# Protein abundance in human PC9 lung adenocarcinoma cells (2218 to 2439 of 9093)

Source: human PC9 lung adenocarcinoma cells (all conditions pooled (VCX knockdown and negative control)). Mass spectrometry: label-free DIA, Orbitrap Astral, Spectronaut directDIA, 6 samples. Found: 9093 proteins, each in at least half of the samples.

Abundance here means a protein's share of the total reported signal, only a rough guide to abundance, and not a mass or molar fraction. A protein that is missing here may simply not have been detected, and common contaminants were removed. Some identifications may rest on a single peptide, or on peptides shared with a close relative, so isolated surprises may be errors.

- 13129068 (nucleolar complex protein 4 homolog) | 86 ppm
- 223029424 (large subunit GTPase 1 homolog) | 86 ppm
- 166197710 (protein LSM14 homolog A isoform b) | 86 ppm
- 42794769 (serine/threonine-protein kinase PAK 1 isoform 2) | 86 ppm
- 166295179 (uncharacterized protein C17orf85) | 86 ppm
- 148833511 (RNA-binding protein 47 isoform b) | 86 ppm
- 11386183 (wiskott-Aldrich syndrome protein family member 2 isoform 1) | 86 ppm
- 7706497 (UMP-CMP kinase isoform a) | 86 ppm
- 62526033 (ATP-binding cassette sub-family G member 2 isoform 1) | 86 ppm
- 30065645 (serine/threonine-protein phosphatase 2A activator isoform a) | 86 ppm
- 20149619 (dehydrogenase/reductase SDR family member 7B) | 86 ppm
- 251831109 (cytochrome c oxidase subunit I) | 86 ppm
- 4505727 (peroxisomal biogenesis factor 3) | 86 ppm
- 33667109 (dehydrogenase/reductase SDR family member 2 isoform 1) | 86 ppm
- 6912246 (DNA-directed RNA polymerase I subunit RPA34) | 86 ppm
- 21361282 (serine/arginine-rich splicing factor 4) | 86 ppm
- 194306539 (anoctamin-1) | 86 ppm
- 401709927 (nitric oxide synthase-interacting protein) | 86 ppm
- 51093863 (niban-like protein 1 isoform 1) | 86 ppm
- 9966799 (something about silencing protein 10) | 86 ppm
- 203098753 (pyruvate dehydrogenase protein X component, mitochondrial isoform 1 precursor) | 86 ppm
- 21914927 (lymphoid-specific helicase) | 86 ppm
- 31712030 (ancient ubiquitous protein 1) | 86 ppm
- 29725607 (protein unc-45 homolog A isoform 2) | 85 ppm
- 7106299 (ataxin-10 isoform 1) | 85 ppm
- 153946399 (vesicle transport protein SEC20 isoform BNIP1-b) | 85 ppm
- 189011546 (acid ceramidase isoform b) | 85 ppm
- 148539642 (RNA demethylase ALKBH5) | 85 ppm
- 5031985 (nuclear transport factor 2) | 85 ppm
- 4506205 (proteasome subunit beta type-9 proprotein) | 85 ppm
- 111038128 (neuroguidin isoform 1) | 85 ppm
- 4759224 (programmed cell death protein 5) | 85 ppm
- 189458852 (ORM1-like protein 1) | 85 ppm
- 105990532 (apolipoprotein B-100 precursor) | 85 ppm
- 11141903 (FAST kinase domain-containing protein 5) | 85 ppm
- 8392875 (UPF0468 protein C16orf80) | 85 ppm
- 21956645 (myotrophin) | 85 ppm
- 57863271 (von Willebrand factor A domain-containing protein 8 isoform a precursor) | 85 ppm
- 296531406 (ES1 protein homolog, mitochondrial isoform Ia precursor) | 85 ppm
- 148612885 (ADP-ribosylation factor-like protein 2 isoform 1) | 85 ppm
- 21618349 (dual specificity mitogen-activated protein kinase kinase 3 isoform B) | 84 ppm
- 41152072 (palmitoyltransferase ZDHHC5) | 84 ppm
- 251831111 (ATP synthase F0 subunit 8) | 84 ppm
- 33636738 (cAMP-dependent protein kinase catalytic subunit beta isoform 1) | 84 ppm
- 148536869 (ninein isoform 2) | 84 ppm
- 8922549 (histone chaperone ASF1B) | 84 ppm
- 38605733 (nucleoporin Nup43) | 84 ppm
- 4506783 (histone deacetylase complex subunit SAP30) | 84 ppm
- 289547757 (prostate stem cell antigen preproprotein) | 84 ppm
- 14165270 (39S ribosomal protein L13, mitochondrial) | 84 ppm
- 122939157 (gem-associated protein 4) | 84 ppm
- 282396088 (sel1 repeat-containing protein 1) | 84 ppm
- 149408153 (protein FAM210A) | 84 ppm
- 31377765 (transmembrane protein 87A isoform 1 precursor) | 84 ppm
- 14150076 (protein YIPF4) | 84 ppm
- 38044290 (zinc finger CCHC domain-containing protein 8) | 84 ppm
- 259089438 (transmembrane protein 14C) | 84 ppm
- 333440440 (E3 ubiquitin-protein ligase BRE1B isoform 2) | 84 ppm
- 29171747 (lipid phosphate phosphohydrolase 2 isoform 3) | 84 ppm
- 219842212 (protein phosphatase 1 regulatory subunit 12A isoform a) | 84 ppm
- 27764882 (prolyl 3-hydroxylase 2 isoform a precursor) | 83 ppm
- 13540569 (sphingosine-1-phosphate phosphatase 1) | 83 ppm
- 134152708 (arginine and glutamate-rich protein 1) | 83 ppm
- 262359929 (protein ELYS) | 83 ppm
- 4557719 (DNA ligase 1) | 83 ppm
- 217330641 (protein IWS1 homolog) | 83 ppm
- 4757804 (copper transport protein ATOX1) | 83 ppm
- 8923708 (FAD-dependent oxidoreductase domain-containing protein 1) | 83 ppm
- 95147356 (mitogen-activated protein kinase 15) | 83 ppm
- 314122241 (protein PRRC2A) | 83 ppm
- 323276668 (mitochondrial inner membrane organizing system protein 1 isoform b) | 83 ppm
- 20143967 (kinesin-like protein KIF23 isoform 1) | 83 ppm
- 109148542 (alanine--tRNA ligase, cytoplasmic) | 83 ppm
- 112789530 (cohesin subunit SA-2 isoform b) | 82 ppm
- 133925803 (RNA binding protein fox-1 homolog 2 isoform 5) | 82 ppm
- 251831114 (NADH dehydrogenase subunit 3) | 82 ppm
- 217035105 (dnaJ homolog subfamily C member 11) | 82 ppm
- 61743952 (1-acyl-sn-glycerol-3-phosphate acyltransferase epsilon) | 82 ppm
- 54112432 (FAD-linked sulfhydryl oxidase ALR) | 82 ppm
- 13559514 (phosphatidylinositol 4-kinase type 2-alpha) | 82 ppm
- 82546830 (exocyst complex component 4 isoform a) | 82 ppm
- 118918397 (fibronectin type-III domain-containing protein 3A isoform 2) | 82 ppm
- 7705300 (ubiquitin-fold modifier 1 precursor) | 82 ppm
- 221316659 (leupaxin isoform 1) | 82 ppm
- 5453906 (CDP-diacylglycerol--inositol 3-phosphatidyltransferase) | 82 ppm
- 10835057 (N-alpha-acetyltransferase 10 isoform 1) | 82 ppm
- 226371739 (phosphatidylinositol 5-phosphate 4-kinase type-2 gamma isoform a) | 82 ppm
- 10047140 (RNA-binding protein PNO1) | 82 ppm
- 130502140 (calmodulin-regulated spectrin-associated protein 3 isoform 2) | 82 ppm
- 16418383 (nucleus accumbens-associated protein 1) | 82 ppm
- 50962817 (DNA-directed RNA polymerase I subunit RPA43) | 82 ppm
- 57863269 (ribosomal RNA processing protein 1 homolog B) | 82 ppm
- 21361625 (exocyst complex component 2) | 81 ppm
- 164420681 (methionine aminopeptidase 1) | 81 ppm
- 51243059 (malonyl-CoA-acyl carrier protein transacylase, mitochondrial isoform a precursor) | 81 ppm
- 108936953 (serine/threonine-protein phosphatase 4 regulatory subunit 1 isoform a) | 81 ppm
- 19923592 (oxysterol-binding protein-related protein 11) | 81 ppm
- 33598968 (LIM domain only protein 7 isoform 1) | 81 ppm
- 11968047 (DNA-directed RNA polymerase I subunit RPA49) | 81 ppm
- 24850133 (E3 SUMO-protein ligase PIAS4) | 81 ppm
- 30520329 (glycerol-3-phosphate acyltransferase 6) | 81 ppm
- 215820635 (relA-associated inhibitor) | 81 ppm
- 21361403 (thioredoxin, mitochondrial precursor) | 81 ppm
- 4505531 (oxysterol-binding protein 1) | 81 ppm
- 13376259 (nuclear pore complex protein Nup85) | 81 ppm
- 49574502 (NADH-cytochrome b5 reductase 1) | 81 ppm
- 194239674 (quinone oxidoreductase isoform a) | 81 ppm
- 31377722 (p53 apoptosis effector related to PMP-22) | 80 ppm
- 410442521 (mitochondrial carrier homolog 1 PSAP-LL) | 80 ppm
- 112382252 (spectrin beta chain, non-erythrocytic 1 isoform 2) | 80 ppm
- 4502317 (V-type proton ATPase subunit E 1 isoform a) | 80 ppm
- 50980307 (myosin phosphatase Rho-interacting protein isoform 1) | 80 ppm
- 4504169 (glutathione synthetase) | 80 ppm
- 21687102 (mitochondrial import inner membrane translocase subunit TIM14 isoform 1) | 80 ppm
- 170763506 (general transcription factor 3C polypeptide 5 isoform 2) | 80 ppm
- 4557625 (glutamate--cysteine ligase catalytic subunit isoform a) | 80 ppm
- 20336335 (bcl-2-like protein 1 isoform 1) | 80 ppm
- 205360930 (TLD domain-containing protein KIAA1609) | 80 ppm
- 4506129 (ribose-phosphate pyrophosphokinase 2 isoform 2) | 80 ppm
- 118150660 (zinc finger CCCH domain-containing protein 15) | 80 ppm
- 289629265 (protein transport protein Sec23B isoform 1) | 80 ppm
- 42542392 (CCAAT/enhancer-binding protein zeta) | 80 ppm
- 47578105 (nipped-B-like protein isoform A) | 80 ppm
- 20070260 (negative elongation factor B) | 80 ppm
- 150417971 (supervillin isoform 1) | 79 ppm
- 20270341 (lysophospholipase-like protein 1) | 79 ppm
- 419636284 (AP-3 complex subunit beta-1 isoform 2) | 79 ppm
- 19923790 (rab3 GTPase-activating protein non-catalytic subunit) | 79 ppm
- 13128970 (ribosomal protein 63, mitochondrial) | 79 ppm
- 4507641 (tumor protein D53 isoform 1) | 79 ppm
- 5902034 (periodic tryptophan protein 1 homolog) | 79 ppm
- 9665248 (antigen peptide transporter 1) | 79 ppm
- 4557471 (AP-1 complex subunit sigma-1A) | 79 ppm
- 115270970 (chloride channel CLIC-like protein 1 isoform 1 precursor) | 79 ppm
- 284172510 (myosin-IIIb isoform 1) | 79 ppm
- 312839880 (kynureninase isoform a) | 79 ppm
- 224496106 (oligoribonuclease, mitochondrial precursor) | 79 ppm
- 4503611 (transcription factor ETV6) | 79 ppm
- 4826924 (DNA-directed RNA polymerases I, II, and III subunit RPABC4) | 79 ppm
- 190194412 (thyroid receptor-interacting protein 11) | 79 ppm
- 7661950 (RNA polymerase-associated protein CTR9 homolog) | 79 ppm
- 5174419 (putative ATP-dependent Clp protease proteolytic subunit, mitochondrial precursor) | 79 ppm
- 72534670 (phospholipase A-2-activating protein) | 79 ppm
- 4758488 (general transcription factor IIF subunit 2) | 79 ppm
- 21389315 (tricarboxylate transport protein, mitochondrial isoform a precursor) | 79 ppm
- 13994322 (TBC1 domain family member 10A isoform 2) | 79 ppm
- 157502201 (multidrug resistance-associated protein 4 isoform 1) | 79 ppm
- 132626688 (mediator of DNA damage checkpoint protein 1) | 79 ppm
- 4557839 (phosphomannomutase 2) | 79 ppm
- 217272831 (nuclear transcription factor Y subunit gamma isoform 1) | 79 ppm
- 170932514 (paxillin isoform 2) | 79 ppm
- 27436889 (GDP-fucose protein O-fucosyltransferase 1 isoform 1 precursor) | 79 ppm
- 4826932 (peptidyl-prolyl cis-trans isomerase D) | 78 ppm
- 332688231 (phosphatidylinositol-binding clathrin assembly protein isoform 3) | 78 ppm
- 156151445 (acyl-CoA synthetase family member 2, mitochondrial precursor) | 78 ppm
- 38788333 (remodeling and spacing factor 1) | 78 ppm
- 23308697 (signal recognition particle receptor subunit alpha isoform 1) | 78 ppm
- 42560244 (peptidyl-prolyl cis-trans isomerase G) | 78 ppm
- 4507779 (ubiquitin-conjugating enzyme E2 E1 isoform 1) | 78 ppm
- 51477714 (alpha-mannosidase 2) | 78 ppm
- 260064013 (ribonucleoside-diphosphate reductase subunit M2 isoform 1) | 78 ppm
- 15147219 (transcriptional activator protein Pur-beta) | 78 ppm
- 257470999 (frizzled-6 isoform a precursor) | 78 ppm
- 13654294 (haloacid dehalogenase-like hydrolase domain-containing protein 3) | 78 ppm
- 106507301 (DNA polymerase alpha catalytic subunit) | 78 ppm
- 23238222 (COP9 signalosome complex subunit 3 isoform 1) | 78 ppm
- 7656926 (trafficking protein particle complex subunit 3 isoform 1) | 78 ppm
- 86792661 (dipeptidyl peptidase 3 isoform 1) | 78 ppm
- 15811782 (G patch domain and KOW motifs-containing protein) | 78 ppm
- 14165266 (protein NDRG3 isoform a) | 78 ppm
- 16950591 (28S ribosomal protein S12, mitochondrial precursor) | 78 ppm
- 6005824 (SEC23-interacting protein) | 78 ppm
- 214830655 (cyclin-Y-like protein 1 isoform 1) | 78 ppm
- 103471997 (DNA-directed RNA polymerase I subunit RPA1) | 78 ppm
- 50959115 (THO complex subunit 5 homolog) | 77 ppm
- 46852390 (coiled-coil domain-containing protein 6) | 77 ppm
- 13540531 (integrin-linked kinase-associated serine/threonine phosphatase 2C) | 77 ppm
- 49533617 (sterol O-acyltransferase 1 isoform 1) | 77 ppm
- 239985426 (pyruvate dehyrogenase phosphatase catalytic subunit 1 isoform 2) | 77 ppm
- 4501853 (3-ketoacyl-CoA thiolase, peroxisomal isoform a) | 77 ppm
- 40255119 (ras and EF-hand domain-containing protein) | 77 ppm
- 6912430 (protein-S-isoprenylcysteine O-methyltransferase) | 77 ppm
- 157388902 (semaphorin-4C precursor) | 77 ppm
- 241982751 (transmembrane protein 189 isoform 2) | 77 ppm
- 6005956 (dual specificity protein phosphatase 12) | 77 ppm
- 50086624 (integrator complex subunit 4) | 77 ppm
- 21536485 (protein HIRA) | 77 ppm
- 16950593 (28S ribosomal protein S21, mitochondrial) | 77 ppm
- 168229174 (RNA-binding protein 27) | 77 ppm
- 189083844 (dipeptidyl peptidase 1 isoform a preproprotein) | 77 ppm
- 9506797 (AP-1 complex subunit mu-2) | 77 ppm
- 147904264 (dol-P-Glc:Glc(2)Man(9)GlcNAc(2)-PP-Dol alpha-1,2-glucosyltransferase) | 77 ppm
- 264681410 (inner nuclear membrane protein Man1 isoform 2) | 77 ppm
- 7705630 (28S ribosomal protein S18c, mitochondrial) | 77 ppm
- 7262393 (ATP-binding cassette sub-family D member 1) | 77 ppm
- 4503971 (rab GDP dissociation inhibitor alpha) | 77 ppm
- 21264616 (epidermal growth factor receptor kinase substrate 8-like protein 2) | 77 ppm
- 55769548 (PHD finger protein 14) | 76 ppm
- 164419743 (ATP-dependent RNA helicase DDX54 isoform 1) | 76 ppm
- 116063568 (torsin-4A) | 76 ppm
- 4505365 (NADH dehydrogenase [ubiquinone] 1 beta subcomplex subunit 6 isoform 1) | 76 ppm
- 217272874 (coiled-coil domain-containing protein 37) | 76 ppm
- 51479166 (protein bicaudal D homolog 2 isoform 1) | 76 ppm
- 63055049 (phosphoglucomutase-2) | 76 ppm
- 38569475 (metaxin-1 isoform 1) | 76 ppm
- 38569480 (MKL/myocardin-like protein 2) | 76 ppm
- 34734066 (fibulin-1 isoform D precursor) | 76 ppm
- 210147571 (acidic leucine-rich nuclear phosphoprotein 32 family member E isoform 3) | 76 ppm
- 189571677 (nudC domain-containing protein 1 isoform 1) | 76 ppm
- 6912594 (phosphatidylinositol transfer protein beta isoform) | 76 ppm
- 157168362 (purine nucleoside phosphorylase) | 76 ppm
- 28173554 (histone H2B type 3-B) | 76 ppm
- 238859597 (RNA-binding protein 34 isoform 1) | 76 ppm
- 124378039 (protein transport protein Sec16A isoform 1) | 76 ppm
- 116686122 (chromosome-associated kinesin KIF4A) | 76 ppm
- 160420328 (iron-sulfur cluster assembly 2 homolog, mitochondrial isoform 1 precursor) | 75 ppm
- 338827646 (elongation of very long chain fatty acids protein 5 isoform 2) | 75 ppm
- 376319199 (U4/U6.U5 tri-snRNP-associated protein 2 isoform 1) | 75 ppm
- 15487670 (nuclear RNA export factor 1 isoform 1) | 75 ppm
- 109948283 (pumilio domain-containing protein KIAA0020) | 75 ppm
- 6912582 (peflin) | 75 ppm
- 61744424 (kallikrein-6 isoform A preproprotein) | 75 ppm